# Mevalonate pyrophosphate

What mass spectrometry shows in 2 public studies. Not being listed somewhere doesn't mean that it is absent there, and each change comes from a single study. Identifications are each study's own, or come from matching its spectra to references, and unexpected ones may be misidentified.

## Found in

* blood plasma (Mus musculus); 1 study
* brain (Mus musculus); 1 study
* heart (Mus musculus); 1 study
* liver (Mus musculus); 1 study